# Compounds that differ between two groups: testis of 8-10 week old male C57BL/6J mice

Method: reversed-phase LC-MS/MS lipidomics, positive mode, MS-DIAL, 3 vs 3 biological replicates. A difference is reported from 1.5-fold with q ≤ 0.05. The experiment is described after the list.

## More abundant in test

| Metabolite | Factor | Replicates agreeing | q |
| --- | --- | --- | --- |
| PS 48:10 | 58-fold | 3/3 | 0.0008 |
| PI 38:3 | 40-fold | 3/3 | 0.0004 |
| PS 48:9 | 33-fold | 3/3 | 0.0009 |
| PC O-42:8 | 28-fold | 3/3 | 0.0004 |
| PI 38:2 | 25-fold | 3/3 | 0.001 |
| PS 16:0_18:2 | 21-fold | 3/3 | 0.0004 |
| PE 16:0_20:3 | 20-fold | 3/3 | 0.0004 |
| PE 18:0_20:3 | 20-fold | 3/3 | 0.0004 |
| PE P-16:0/20:3 | 18-fold | 3/3 | 0.002 |
| PE 16:0_18:2 | 18-fold | 3/3 | 0.0004 |
| PC 42:7 | 18-fold | 3/3 | 0.0005 |
| PC 20:2_20:2 | 17-fold | 3/3 | 0.0005 |
| PC O-36:3 | 16-fold | 3/3 | 0.0008 |
| PE 18:1_18:2 | 15-fold | 3/3 | 0.0004 |
| DG 18:0_20:3 | 14-fold | 3/3 | 0.0006 |
| PC 18:2_18:2 | 12-fold | 3/3 | 0.0005 |
| PE P-16:0/18:2 | 12-fold | 3/3 | 0.001 |
| PE 34:2 | 11-fold | 3/3 | 0.0006 |
| LPE 18:2 | 11-fold | 3/3 | 0.002 |
| PI 36:2 | 10-fold | 3/3 | 0.002 |
| PI 36:3 | 9.4-fold | 3/3 | 0.002 |
| PE O-42:5 | 9.3-fold | 3/3 | 0.002 |
| PE O-40:5 | 8.8-fold | 3/3 | 0.002 |
| SM 18:1;O2/28:5 | 8.3-fold | 3/3 | 0.002 |
| PC O-34:3 | 8.2-fold | 3/3 | 0.0008 |
| PC 16:0_18:2 | 8.2-fold | 3/3 | 0.0008 |
| PI 35:3 | 7.1-fold | 3/3 | 0.002 |
| PE P-14:1_22:2 | 6.8-fold | 3/3 | 0.002 |
| PC 18:1_18:2 | 6.6-fold | 3/3 | 0.0008 |
| PS 36:2 | 6.4-fold | 3/3 | 0.002 |
| PC 16:0_20:2 | 6.3-fold | 3/3 | 0.0007 |
| PC 43:6 | 6.1-fold | 3/3 | 0.003 |
| PE O-34:2 | 6-fold | 3/3 | 0.002 |
| PC O-43:6 | 5.9-fold | 3/3 | 0.01 |
| PI 34:2 | 5.9-fold | 3/3 | 0.002 |
| PC 18:0_24:5 | 5.9-fold | 3/3 | 0.002 |
| PC 16:1_18:2 | 5.7-fold | 3/3 | 0.002 |
| LPC 20:2 | 5.6-fold | 3/3 | 0.005 |
| BMP 18:2_22:6 | 5.5-fold | 3/3 | 0.002 |
| CL 36:4_36:4 | 5.4-fold | 3/3 | 0.009 |
| PE P-18:0/18:2 | 5.4-fold | 3/3 | 0.003 |
| PC 32:2 | 5.1-fold | 3/3 | 0.009 |
| PC 35:2 | 4.8-fold | 3/3 | 0.002 |
| PC 38:2 | 4.7-fold | 3/3 | 0.002 |
| PC 41:7 | 4.6-fold | 3/3 | 0.003 |
| PE 18:0_18:2 | 4.5-fold | 3/3 | 0.002 |
| LPC 24:5 | 4.4-fold | 3/3 | 0.007 |
| PC 37:2 | 4.4-fold | 3/3 | 0.003 |
| PC 44:7 | 4.3-fold | 3/3 | 0.003 |
| PE 42:4 | 4.3-fold | 3/3 | 0.008 |
| PC 37:3 | 4.2-fold | 3/3 | 0.004 |
| PS 22:6_22:6 | 4.1-fold | 3/3 | 0.008 |
| PC 18:1_18:1 | 4-fold | 3/3 | 0.002 |
| CAR 20:2 | 3.9-fold | 3/3 | 0.004 |
| PE 48:13 | 3.6-fold | 3/3 | 0.005 |
| PC 44:6 | 3.5-fold | 3/3 | 0.007 |
| PC 15:1_20:3 | 3.4-fold | 3/3 | 0.009 |
| PE 18:0_24:5 | 3.4-fold | 3/3 | 0.01 |
| PI 36:5 | 3.2-fold | 3/3 | 0.009 |
| PC 18:1_20:2 | 3.2-fold | 3/3 | 0.02 |
| CAR 18:2 | 3.1-fold | 3/3 | 0.006 |
| PS 42:4 | 3.1-fold | 3/3 | 0.02 |
| PE P-18:1/24:5 | 3.1-fold | 3/3 | 0.01 |
| PE P-18:2/22:6 | 3-fold | 3/3 | 0.01 |
| PE 38:1 | 2.9-fold | 3/3 | 0.03 |
| PE 38:3 | 2.9-fold | 3/3 | 0.02 |
| PC O-39:5 | 2.9-fold | 3/3 | 0.008 |
| PS 18:1_22:6 | 2.9-fold | 3/3 | 0.008 |
| PE P-18:0/18:1 | 2.8-fold | 3/3 | 0.02 |
| PE P-18:0/24:4 | 2.8-fold | 3/3 | 0.01 |
| PE O-40:4 | 2.8-fold | 3/3 | 0.01 |
| PE P-18:1/24:4 | 2.8-fold | 3/3 | 0.01 |
| CL 32:0_34:2 | 2.7-fold | 3/3 | 0.03 |
| PS 38:6 | 2.7-fold | 3/3 | 0.04 |
| Cer 18:1;O2/24:2 | 2.6-fold | 3/3 | 0.02 |
| BMP 18:1_22:6 | 2.6-fold | 3/3 | 0.02 |
| PS 44:8 | 2.6-fold | 3/3 | 0.02 |
| PC 40:2 | 2.6-fold | 3/3 | 0.04 |
| PC 36:2 | 2.6-fold | 3/3 | 0.005 |
| LPC 20:1 | 2.5-fold | 3/3 | 0.04 |
| PC 16:0_20:3 | 2.5-fold | 3/3 | 0.01 |
| LPC 18:2 | 2.4-fold | 3/3 | 0.02 |
| PE P-16:0/24:3 | 2.4-fold | 3/3 | 0.02 |
| Cer 18:1;O2/28:4 | 2.3-fold | 3/3 | 0.02 |
| PE P-16:0/20:1 | 2.3-fold | 3/3 | 0.03 |
| PE 18:1_18:1 | 2.3-fold | 3/3 | 0.03 |
| LPC 20:3 | 2.2-fold | 3/3 | 0.05 |
| PS 40:8 | 2.2-fold | 3/3 | 0.04 |
| DG O-18:1_16:0 | 2.2-fold | 3/3 | 0.03 |
| PS 16:0_22:6 | 2.2-fold | 3/3 | 0.03 |
| PI 37:3 | 2.1-fold | 3/3 | 0.04 |
| SM 42:3;O2 | 2.1-fold | 3/3 | 0.04 |
| PC 34:2 | 2.1-fold | 3/3 | 0.03 |
| SM 18:1;O2/28:4 | 2.1-fold | 3/3 | 0.03 |
| PC O-42:7 | 2.1-fold | 3/3 | 0.03 |
| PE P-16:0/24:4 | 2.1-fold | 3/3 | 0.03 |
| Cer 18:1;O2/28:5 | 2.1-fold | 3/3 | 0.04 |
| PC 18:1_20:3 | 2-fold | 3/3 | 0.04 |
| PC 42:8 | 2-fold | 3/3 | 0.03 |
| PC O-34:2 | 1.9-fold | 3/3 | 0.02 |
| DG O-16:0_16:0 | 1.7-fold | 3/3 | 0.04 |

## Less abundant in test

| Metabolite | Factor | Replicates agreeing | q |
| --- | --- | --- | --- |
| TG 22:5_22:5_22:5 | 620-fold | 3/3 | 0.002 |
| LPC 22:5 | 160-fold | 3/3 | 0.0004 |
| CE 30:5 | 150-fold | 3/3 | 0.002 |
| PC 16:0_22:5 | 140-fold | 3/3 | 0.0003 |
| TG 22:4_22:5_22:5 | 130-fold | 3/3 | 0.0007 |
| PC 50:9 | 130-fold | 3/3 | 0.0004 |
| PI 40:5 | 93-fold | 3/3 | 0.0004 |
| BMP 22:5_22:5 | 79-fold | 3/3 | 0.0004 |
| PC 48:9 | 77-fold | 3/3 | 0.0004 |
| TG 16:0_22:5_22:5 | 72-fold | 3/3 | 0.004 |
| PE P-16:0/22:5 | 69-fold | 3/3 | 0.0004 |
| SM 18:1;O2/30:5 | 67-fold | 3/3 | 0.0004 |
| Cer 18:1;O2/30:5 | 52-fold | 3/3 | 0.0004 |
| CE 28:5 | 50-fold | 3/3 | 0.02 |
| BMP 22:5_22:6 | 49-fold | 3/3 | 0.0004 |
| PC 18:0_22:5 | 43-fold | 3/3 | 0.0004 |
| PC 44:10 | 41-fold | 3/3 | 0.0004 |
| TG 16:0_18:1_20:4 | 38-fold | 3/3 | 0.005 |
| PE 18:1_22:5 | 37-fold | 3/3 | 0.0006 |
| PS 16:0_22:5 | 36-fold | 3/3 | 0.0004 |
| TG 22:5_22:5_22:6 | 36-fold | 3/3 | 0.006 |
| PE P-18:1/20:3 | 31-fold | 3/3 | 0.0004 |
| TG 16:0_18:0_22:5 | 31-fold | 3/3 | 0.008 |
| PC 50:10 | 28-fold | 3/3 | 0.0008 |
| Cer 18:1;O2/32:5 | 25-fold | 3/3 | 0.004 |
| PS 38:5 | 24-fold | 3/3 | 0.0008 |
| TG 16:0_16:0_22:5 | 23-fold | 3/3 | 0.04 |
| PS 40:5 | 23-fold | 3/3 | 0.0006 |
| DG O-16:0/22:5 | 23-fold | 3/3 | 0.0006 |
| TG 20:4_22:6_22:6 | 20-fold | 3/3 | 0.005 |
| PC 44:11 | 19-fold | 3/3 | 0.0004 |
| PC 46:9 | 18-fold | 3/3 | 0.0005 |
| PE P-18:0/22:5 | 17-fold | 3/3 | 0.0008 |
| PC 18:0_20:4 | 15-fold | 3/3 | 0.0004 |
| TG 16:0_20:4_22:6 | 15-fold | 3/3 | 0.006 |
| PC 46:5 | 15-fold | 3/3 | 0.001 |
| PE 42:5 | 14-fold | 3/3 | 0.002 |
| PC 45:5 | 12-fold | 3/3 | 0.001 |
| CAR 20:4 | 12-fold | 3/3 | 0.001 |
| TG 18:1_22:5_22:5 | 12-fold | 3/3 | 0.05 |
| TG 20:3_22:6_22:6 | 12-fold | 3/3 | 0.008 |
| PC 44:5 | 11-fold | 3/3 | 0.002 |
| DG 18:1_22:5 | 11-fold | 3/3 | 0.002 |
| PC O-39:7 | 11-fold | 3/3 | 0.003 |
| PC 43:9 | 10-fold | 3/3 | 0.002 |
| PC 16:0_20:4 | 9.9-fold | 3/3 | 0.0008 |
| DG 16:0_30:5 | 9.2-fold | 3/3 | 0.006 |
| TG 18:1_22:5_24:5 | 8-fold | 3/3 | 0.04 |
| TG O-16:0_22:5_22:5 | 8-fold | 3/3 | 0.008 |
| PC 48:10 | 7.9-fold | 3/3 | 0.003 |
| TG 22:5_22:6_22:6 | 7.6-fold | 3/3 | 0.04 |
| LPC 20:4 | 7.2-fold | 3/3 | 0.002 |
| PC 52:10 | 7.1-fold | 3/3 | 0.007 |
| PC 48:6 | 6.7-fold | 3/3 | 0.005 |
| DG 16:0_22:5 | 6.6-fold | 3/3 | 0.001 |
| PC 18:1_22:5 | 6.5-fold | 3/3 | 0.003 |
| PC 34:4 | 5.8-fold | 3/3 | 0.02 |
| DG 18:0_22:5 | 5.5-fold | 3/3 | 0.002 |
| PC 38:5 | 5-fold | 3/3 | 0.001 |
| CL 38:4_38:5 | 4.9-fold | 3/3 | 0.005 |
| PC O-38:5 | 4.7-fold | 3/3 | 0.002 |
| PE P-18:0/20:4 | 4.7-fold | 3/3 | 0.005 |
| PE P-18:1/22:5 | 4.6-fold | 3/3 | 0.003 |
| PC 38:4 | 4.5-fold | 3/3 | 0.002 |
| PC 36:4 | 4.5-fold | 3/3 | 0.002 |
| PE 16:0_22:5 | 4.4-fold | 3/3 | 0.002 |
| PC 49:9 | 4.3-fold | 3/3 | 0.009 |
| PI 39:6 | 4.3-fold | 3/3 | 0.01 |
| PE P-16:0/22:4 | 4.3-fold | 3/3 | 0.004 |
| PC 46:11 | 4.1-fold | 3/3 | 0.009 |
| PE P-14:0/20:4 | 4-fold | 3/3 | 0.02 |
| PC 36:5 | 3.9-fold | 3/3 | 0.005 |
| CL 36:4_38:5 | 3.7-fold | 3/3 | 0.04 |
| PC 46:6 | 3.6-fold | 3/3 | 0.02 |
| PE P-16:0/20:4 | 3.5-fold | 3/3 | 0.004 |
| PC 40:6 | 3.4-fold | 3/3 | 0.005 |
| DG 16:0_20:4 | 3.4-fold | 3/3 | 0.01 |
| DG 22:5_24:5 | 3.4-fold | 3/3 | 0.01 |
| DG 18:0_20:4 | 3.3-fold | 3/3 | 0.02 |
| BMP 20:4_22:6 | 2.9-fold | 3/3 | 0.02 |
| TG O-18:2_22:4_22:4 | 2.8-fold | 3/3 | 0.05 |
| PC 44:8 | 2.8-fold | 3/3 | 0.02 |
| PE 16:0_20:4 | 2.7-fold | 3/3 | 0.01 |
| PE O-38:4 | 2.7-fold | 3/3 | 0.02 |
| PS 18:0_20:4 | 2.7-fold | 3/3 | 0.03 |
| PE P-16:0/22:3 | 2.7-fold | 3/3 | 0.04 |
| PE 34:4 | 2.6-fold | 3/3 | 0.03 |
| PC O-36:4 | 2.6-fold | 3/3 | 0.009 |
| PE 38:5 | 2.6-fold | 3/3 | 0.009 |
| PE 36:4 | 2.5-fold | 3/3 | 0.03 |
| PC 16:0_22:4 | 2.5-fold | 3/3 | 0.02 |
| PE 40:5 | 2.4-fold | 3/3 | 0.04 |
| LPE 20:4 | 2.4-fold | 3/3 | 0.03 |
| PS 16:0_20:4 | 2.4-fold | 3/3 | 0.03 |
| PE 18:0_20:4 | 2.3-fold | 3/3 | 0.02 |
| PC 18:1_20:4 | 2.3-fold | 3/3 | 0.01 |
| PI 36:0 | 2.2-fold | 3/3 | 0.03 |

The two groups: Fads2 knockout vs wild type. Fads2 encodes delta-6 desaturase, which catalyses the first step in converting dietary linoleic acid (18:2 n-6) and alpha-linolenic acid (18:3 n-3) into longer polyunsaturated fatty acids such as arachidonic acid, 22:5 n-6 and docosahexaenoic acid. Whole testes from young adult male knockout and wild-type mice were extracted and profiled by reversed-phase LC-MS/MS in positive ion mode. The testis is unusually rich in 22:5 n-6 and in very-long-chain polyunsaturated sphingolipids, both of which depend on this pathway.

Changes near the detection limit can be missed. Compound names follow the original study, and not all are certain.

Most species lower in knockout testis carry 22:5 chains, including tri-22:5 triacylglycerol, LPC 22:5 and BMP 22:5_22:5. Ceramides and sphingomyelins with very-long polyunsaturated 30:5 or 32:5 chains also fall, and a few lower species carry 20:4 or 20:3 chains. Many of the species that rise carry the precursor 18:2 or a 20:3 chain; others carry 20:2 or 22:2 chains, or shorter very-long sphingolipid chains such as 28:5 and 28:4. Without delta-6 desaturation, a 20:3 chain is more likely an alternative isomer made by elongation and delta-5 desaturation than the usual dihomo-gamma-linolenic acid, but mass spectrometry cannot tell these isomers apart.